# Homo sapiens LANCL1 Glutathione S-transferase LANCL1 (entries 1 to 239 of 958)

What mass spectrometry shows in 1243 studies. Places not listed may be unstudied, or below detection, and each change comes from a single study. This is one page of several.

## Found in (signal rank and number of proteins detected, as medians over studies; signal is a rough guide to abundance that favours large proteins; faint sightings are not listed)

* SCaBER cells  no. 32 of 5400 (1 study)
* perirhinal cortex  no. 160 of 4900 (1 study)
* NCI-H2030 cells  no. 190 of 5600 (2 studies, 140 to 240)
* brainstem  no. 160 of 4000 (1 study)
* sensorimotor cortex  no. 180 of 3200 (1 study)
* entorhinal cortex  no. 230 of 4800 (1 study)
* middle temporal gyrus  no. 190 of 3200 (1 study)
* occipital cortex  no. 210 of 3800 (1 study)
* 2-cell embryo  no. 300 of 6100 (1 study)
* cerebral cortex  no. 310 of 5500 (5 studies, 210 to 580)
* brain  no. 300 of 4700 (5 studies, 220 to 1300)
* dentate gyrus  no. 310 of 4900 (1 study)
* substantia nigra  no. 260 of 3200 (4 studies, 160 to 330)
* germinal vesicle oocytes  no. 360 of 6000 (1 study)
* cerebellum  no. 290 of 3700 (5 studies, 95 to 480)
* Merkel cell carcinoma xenograft tumor (Homo sapiens with Mus musculus)  no. 490 of 11000 (1 study)
* infected red blood cells (Plasmodium falciparum with Homo sapiens)  no. 210 of 1900 (1 study)
* temporal cortex  no. 340 of 4800 (2 studies, 280 to 400)
* Purkinje cells  no. 290 of 3400 (1 study)
* choroid plexus organoids  no. 410 of 6300 (1 study)
* medulloblastoma tumor  no. 480 of 8300 (1 study)
* medulloblastoma  no. 460 of 7700 (2 studies)
* cortical plate  no. 290 of 2600 (1 study)
* CA1 region of hippocampus  no. 410 of 5300 (1 study)
* hippocampus  no. 380 of 4100 (4 studies, 360 to 980)
* white matter  no. 270 of 2000 (6 studies, 150 to 530)
* parietal cortex  no. 370 of 3700 (1 study)
* temporal lobe  no. 380 of 3800 (1 study)
* skin tumor  no. 510 of 6500 (1 study)
* hESC-derived organoids  no. 540 of 7200 (1 study)
* frontal cortex  no. 380 of 3500 (6 studies, 200 to 530)
* blood  no. 300 of 2100 (2 studies, 210 to 380)
* dorsolateral prefrontal cortex  no. 350 of 2800 (1 study)
* premotor cortex  no. 400 of 3700 (1 study)
* interventricular septum  no. 490 of 5400 (1 study)
* IMR-32 cells  no. 380 of 3200 (1 study)
* thoracic aorta  no. 570 of 6800 (1 study)
* telencephalic organoids  no. 540 of 5900 (1 study)
* hippocampal graft (Homo sapiens with Mus musculus)  no. 630 of 7600 (1 study)
* olfactory bulb  no. 410 of 3000 (2 studies, 370 to 440)
* dermal interstitial fluid  no. 270 of 1300 (1 study)
* paraganglioma  no. 440 of 3500 (1 study)
* prostate tumor orthograft (Homo sapiens with Mus musculus)  no. 420 of 3000 (1 study)
* anterior lens capsule  no. 580 of 5500 (1 study)
* motor cortex  no. 440 of 3000 (1 study)
* LX-2 cells  no. 690 of 7300 (2 studies, 660 to 720)
* ovarian clear cell carcinoma cells  no. 630 of 6100 (1 study)
* kidney tubules  no. 580 of 5000 (1 study)
* transplanted colon organoids  no. 580 of 4700 (1 study)
* pelvis  no. 630 of 5400 (1 study)
* oocytes  no. 380 of 1900 (1 study)
* exocrine pancreas  no. 670 of 5800 (2 studies, 550 to 790)
* type 2 skeletal muscle fibers  no. 390 of 1900 (1 study)
* lymphoma cell lines  no. 850 of 9100 (1 study)
* skull  no. 580 of 4200 (2 studies, 500 to 670)
* cervical squamous cell carcinoma cells  no. 720 of 6300 (1 study)
* medulla oblongata  no. 490 of 2900 (1 study)
* epidermis  no. 460 of 2400 (2 studies, 240 to 680)
* skin organoid epidermis  no. 780 of 7100 (1 study)
* mobilized peripheral blood CD34+ cells  no. 860 of 8300 (1 study)
* Ewing sarcoma cells  no. 810 of 7300 (1 study)
* adrenal gland  no. 760 of 6300 (3 studies, 440 to 2700)
* temporal artery  no. 620 of 4200 (1 study)
* differentiated neurons  no. 550 of 3200 (1 study)
* ventricular zone  no. 500 of 2600 (1 study)
* prefrontal cortex  no. 400 of 1600 (3 studies, 290 to 1600)
* meninges  no. 520 of 2800 (2 studies, 440 to 600)
* prostate cancer organoids  no. 840 of 7100 (1 study)
* ocular surface  no. 400 of 1600 (1 study)
* glomeruli  no. 630 of 3800 (2 studies, 350 to 900)
* cerebellar cortex  no. 390 of 1500 (1 study)
* occipital artery  no. 660 of 4200 (1 study)
* pelvis bone marrow  no. 760 of 5500 (1 study)
* type 1 skeletal muscle fibers  no. 450 of 1900 (1 study)
* KM12C cells  no. 850 of 6800 (1 study)
* articular chondrocytes  no. 900 of 7200 (1 study)
* outer annulus fibrosus  no. 410 of 1500 (1 study)
* adrenal medulla  no. 530 of 2400 (1 study)
* organotypic epidermis  no. 880 of 6700 (1 study)
* brain capillary  no. 210 of 390 (1 study)
* colon goblet cells  no. 890 of 6800 (1 study)
* gastric tumor stroma  no. 430 of 1500 (1 study)
* brain parenchyma  no. 260 of 570 (1 study)
* teratoma  no. 640 of 3400 (1 study)
* brain organoids (Homo sapiens with Oropouche virus)  no. 790 of 5200 (1 study)
* myocardium  no. 590 of 2800 (1 study)
* naive T cells  no. 820 of 5400 (1 study)
* KCNR cells  no. 1000 of 8700 (1 study)
* memory T cells  no. 850 of 5500 (1 study)
* CHME3 cells  no. 700 of 3800 (1 study)
* B cells  no. 620 of 2900 (3 studies, 580 to 1700)
* H4 neuroglioma cells  no. 680 of 3500 (1 study)
* adipocytes  no. 700 of 3700 (2 studies, 280 to 1100)
* iPSC-derived dopaminergic neurons  no. 1100 of 8800 (1 study)
* iPSC-derived midbrain dopaminergic neurons  no. 950 of 6800 (2 studies, 840 to 1100)
* differentiated neural progenitor cells  no. 900 of 5900 (1 study)
* left ventricle myocardium  no. 610 of 2700 (2 studies, 540 to 690)
* amygdala  no. 490 of 1700 (1 study)
* MNT-1 cells  no. 900 of 5800 (2 studies, 720 to 1100)
* ovary  no. 710 of 3600 (2 studies, 710 to 720)
* red blood cells  no. 350 of 840 (3 studies, 320 to 360)
* vertebra  no. 910 of 5700 (1 study)
* skull bone marrow  no. 800 of 4300 (1 study)
* HD-MB03 cells  no. 800 of 4300 (2 studies, 780 to 820)
* SK-N-BE(2)-C cells  no. 840 of 4700 (1 study)
* double-positive cells  no. 930 of 5800 (1 study)
* craniopharyngioma  no. 740 of 3600 (1 study)
* lens capsule  no. 330 of 700 (2 studies, 310 to 350)
* skeletal muscle  no. 580 of 2100 (17 studies, middle half 500 to 720)
* gastric tumor tissue immune cells  no. 510 of 1600 (1 study)
* cultured adipocytes  no. 970 of 6000 (1 study)
* lens  no. 380 of 880 (2 studies, 340 to 410)
* epidermis of skin equivalent  no. 770 of 3700 (1 study)
* iPSC-derived neurons  no. 1000 of 6800 (6 studies, 890 to 3200)
* lung adenocarcinoma cells  no. 1100 of 7100 (2 studies, 840 to 1300)
* glomerulus  no. 560 of 1800 (4 studies, 460 to 720)
* stem cell-derived cardiomyocyte aggregates  no. 830 of 4000 (1 study)
* left ventricle  no. 940 of 5000 (5 studies, 740 to 2100)
* CD4+CCR6+ T cells  no. 930 of 5000 (1 study)
* SH-SY5Y cells  no. 1100 of 7100 (15 studies, middle half 900 to 1500)
* retina  no. 850 of 4100 (2 studies, 810 to 890)
* NCI-H23 cells  no. 990 of 5400 (2 studies, 750 to 1200)
* SNU-C5 cells (Homo sapiens with Escherichia coli)  no. 1300 of 9100 (1 study)
* synovial fibroblasts  no. 1000 of 6000 (1 study)
* induced neurons  no. 1000 of 5900 (5 studies, 650 to 2900)
* appendix  no. 610 of 2000 (1 study)
* right ventricle myocardium  no. 700 of 2600 (1 study)
* SW48 cells  no. 800 of 3400 (1 study)
* amnion  no. 640 of 2100 (1 study)
* skin  no. 780 of 3200 (12 studies, middle half 700 to 930)
* SK-N-BE(2) cells  no. 1100 of 6600 (2 studies, 1000 to 1200)
* femoral artery  no. 840 of 3600 (1 study)
* colon organoids  no. 970 of 4800 (2 studies, 850 to 1100)
* neurons  no. 1100 of 5800 (1 study)
* limbal epithelial stem cells  no. 900 of 4100 (1 study)
* Jurkat cells  no. 1100 of 5900 (18 studies, middle half 800 to 1400)
* colon submucosa/wall  no. 770 of 3000 (1 study)
* iPSC-derived astrocytes  no. 1200 of 6900 (3 studies, 980 to 1900)
* LS180 cells  no. 1500 of 11000 (1 study)
* LPS141 cells  no. 1200 of 6600 (1 study)
* prostate  no. 720 of 2500 (3 studies, 680 to 900)
* MAST109 cells  no. 1300 of 8700 (1 study)
* sperm  no. 830 of 3300 (8 studies, middle half 660 to 1000)
* NCI-H660 cells  no. 1400 of 9500 (1 study)
* DKFZ-BT40 cells  no. 1100 of 5600 (1 study)
* pancreatic tumor  no. 1300 of 7600 (3 studies, 1200 to 2800)
* KM12SM cells  no. 1200 of 6700 (1 study)
* ovarian tumor  no. 1300 of 7300 (3 studies, 900 to 1600)
* OVSAHO cells  no. 1000 of 5000 (1 study)
* SNU-C5 cells  no. 1300 of 8000 (1 study)
* melanoma  no. 1300 of 7300 (3 studies, 590 to 2400)
* exocrine pancreas parenchyma  no. 1100 of 5900 (1 study)
* EBC-1 cells  no. 1300 of 7100 (1 study)
* HEK293 Flp-In cells  no. 1400 of 8400 (1 study)
* dental pulp  no. 440 of 870 (1 study)
* WaGa cells (Homo sapiens with Merkel cell polyomavirus)  no. 970 of 4200 (1 study)
* semen  no. 640 of 1800 (1 study)
* glioblastoma tumor  no. 840 of 3100 (1 study)
* BE(2)-C cells  no. 1100 of 5400 (2 studies)
* mammary epithelial and breast cancer cell lines  no. 990 of 4300 (1 study)
* high-grade glioma  no. 900 of 3500 (2 studies, 660 to 1100)
* Mast97 cells  no. 1400 of 8700 (1 study)
* chronic lymphocytic leukemia cells  no. 950 of 3800 (3 studies, 760 to 1200)
* thymus  no. 850 of 3100 (1 study)
* subcutaneous adipose tissue  no. 860 of 3100 (4 studies, 730 to 1100)
* ARPE-19 cells  no. 1300 of 6600 (2 studies, 340 to 2200)
* leukemic stem/progenitor cells  no. 1400 of 7800 (1 study)
* SK-MEL-2 cells  no. 1300 of 6600 (1 study)
* vertebra bone marrow  no. 1200 of 5400 (1 study)
* right atrial appendage  no. 980 of 3900 (1 study)
* colon  no. 1000 of 4300 (8 studies, middle half 800 to 1800)
* aortic endothelial cells  no. 1500 of 8600 (1 study)
* heart left ventricle  no. 880 of 3100 (5 studies, 580 to 1300)
* neuroepithelial stem cells  no. 910 of 3200 (1 study)
* liver endothelial cells  no. 1500 of 8400 (1 study)
* air-liquid interface bronchial epithelial cultures (Homo sapiens with Rhinovirus C)  no. 710 of 1900 (1 study)
* MKL-1 cells (Homo sapiens with Merkel cell polyomavirus)  no. 1000 of 3900 (1 study)
* PSN1 cells  no. 1500 of 8900 (1 study)
* SW1463 cells  no. 1500 of 8600 (1 study)
* skin dermal-epidermal junction  no. 500 of 920 (1 study)
* lung endothelial cells  no. 1500 of 8500 (1 study)
* SW480 cells  no. 1400 of 6900 (7 studies, 710 to 2700)
* endothelial colony forming cells  no. 1500 of 8300 (1 study)
* cerebral organoids  no. 1300 of 6100 (7 studies, 380 to 1600)
* lung  no. 940 of 3200 (10 studies, middle half 690 to 1500)
* heart  no. 870 of 2800 (5 studies, 700 to 1300)
* kidney tubulointerstitium  no. 1400 of 6800 (1 study)
* cardiac organoids  no. 1200 of 5200 (2 studies, 720 to 1700)
* WM239A cells  no. 1400 of 7200 (1 study)
* intermediate monocytes  no. 1100 of 4100 (1 study)
* ES-2 cells  no. 1200 of 4800 (1 study)
* lung tumor  no. 1200 of 4700 (5 studies, 910 to 2000)
* carotid atherosclerotic plaque  no. 920 of 3000 (2 studies, 830 to 1000)
* mammary xenograft tumor (Homo sapiens with Mus musculus)  no. 1500 of 8100 (1 study)
* liver metastasis  no. 1400 of 7000 (1 study)
* KURAMOCHI cells  no. 1200 of 5100 (1 study)
* pancreatic islets  no. 1200 of 4700 (3 studies, 960 to 1200)
* U251 cells  no. 1400 of 6600 (2 studies, 690 to 2100)
* naive B cells  no. 980 of 3300 (2 studies, 460 to 1500)
* HEL cells  no. 1300 of 5500 (1 study)
* NIH:OVCAR-3 cells  no. 1200 of 4900 (1 study)
* dental pulp stem cells  no. 1100 of 4400 (1 study)
* bone marrow mesenchymal stromal cells  no. 1200 of 4800 (2 studies, 1000 to 1400)
* PEER cells  no. 1000 of 3400 (1 study)
* frontal lobe  no. 940 of 3000 (1 study)
* BT40 cells  no. 1200 of 4600 (1 study)
* adipose tissue mast cells  no. 940 of 3000 (1 study)
* LNCaP cells  no. 1400 of 6100 (6 studies, 1200 to 2000)
* bone marrow stromal cells  no. 920 of 2800 (2 studies, 790 to 1100)
* OV81.2 cells  no. 1500 of 7200 (1 study)
* BT-474 cells  no. 1300 of 5800 (4 studies, 740 to 3500)
* CCRF-CEM cells  no. 1000 of 3600 (1 study)
* HCA2 fibroblasts  no. 770 of 2000 (1 study)
* KARPAS-45 cells  no. 1000 of 3400 (1 study)
* tear fluid  no. 910 of 2700 (6 studies, 690 to 2100)
* Flp-In T-REx 293 cells  no. 1600 of 8300 (1 study)
* skin mast cells  no. 940 of 2900 (1 study)
* PC-3 cells  no. 1400 of 6400 (9 studies, middle half 1400 to 1700)
* SK-N-BE(2) cells (Homo sapiens with Human alphaherpesvirus 3)  no. 1300 of 5600 (1 study)
* A673 cells  no. 1400 of 5900 (2 studies, 1000 to 1700)
* blood outgrowth endothelial cells  no. 1600 of 8300 (1 study)
* colorectal adenoma  no. 1300 of 5200 (2 studies, 1100 to 1400)
* dermis  no. 880 of 2500 (2 studies, 880 to 890)
* peripheral blood leukocytes  no. 1100 of 4100 (1 study)
* cardiac endothelial cells  no. 1600 of 8400 (1 study)
* blastocyst  no. 1300 of 5800 (1 study)
* VCaP cells  no. 1400 of 6300 (2 studies, 520 to 2300)
* cartilage chondrocytes  no. 990 of 3100 (1 study)
* brain endothelial cells  no. 1600 of 8500 (1 study)
* myotubes  no. 1200 of 4800 (1 study)
* LOUCY cells  no. 1100 of 3600 (1 study)
* prostate cancer cells  no. 1800 of 9600 (1 study)
* iPSC-derived cardiomyocytes  no. 1400 of 6000 (7 studies, 880 to 2100)
* LGG275 astrocytoma cells  no. 1300 of 5300 (1 study)
* A549-ACE2 cells (Homo sapiens with Severe acute respiratory syndrome-related coronavirus)  no. 1400 of 5700 (1 study)
* honeycomb cyst airway  no. 1100 of 3500 (1 study)
* BJ-5ta cells  no. 1500 of 6400 (1 study)
* kidney endothelial cells  no. 1700 of 8500 (1 study)
* bile  no. 820 of 2000 (2 studies, 640 to 1000)